Title: Large ribosomal subunit protein bL19 (rplS), Cupriavidus metallidurans

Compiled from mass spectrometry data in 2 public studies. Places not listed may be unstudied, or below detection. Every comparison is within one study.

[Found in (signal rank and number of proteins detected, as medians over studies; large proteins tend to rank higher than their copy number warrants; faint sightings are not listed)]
* cultured cells | #280 of 1900 (2 studies, 120 to 440)

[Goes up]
* Cupriavidus metallidurans CH34 cells in mineral water | copper ions (3 days) vs untreated | 2.2x (n=3)
* Cupriavidus metallidurans CH34 cells in mineral water | copper ions (4 days) vs untreated | 3x (n=3)